# PA2433, Secreted protein, Pseudomonas aeruginosa

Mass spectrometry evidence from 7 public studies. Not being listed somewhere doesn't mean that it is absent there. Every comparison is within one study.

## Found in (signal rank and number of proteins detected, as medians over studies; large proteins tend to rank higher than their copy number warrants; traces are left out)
cultured cells	#1800 of 3300 (5 studies, 180 to 2300)
cultured cells (Pseudomonas aeruginosa with Pseudomonas phage phiKZ)	#1900 of 3300 (1 study)

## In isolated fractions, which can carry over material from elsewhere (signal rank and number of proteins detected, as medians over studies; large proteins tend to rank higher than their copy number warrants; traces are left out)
cultured cells, culture medium	#150 of 590 (1 study)

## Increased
hydrogen peroxide (2 h) vs untreated 2 h control, in Pseudomonas aeruginosa clinical isolate LESB58 grown in cation-adjusted Mueller-Hinton broth: 7.8-fold (n=4)
10 µM D3 vs DMSO, in Pseudomonas aeruginosa PAO1 cells: quantified only in D3 10 µM (n=4)

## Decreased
oxaborole-resistant mutant 7 vs wild type, in Pseudomonas aeruginosa cultured in LB medium to early stationary phase: 1.6-fold (n=4)
oxaborole-resistant mutant 10 vs wild type, in Pseudomonas aeruginosa cultured in LB medium to early stationary phase: 2.7-fold (n=4)
oxaborole-resistant mutant 11 vs wild type, in Pseudomonas aeruginosa cultured in LB medium to early stationary phase: 3.8-fold (n=4)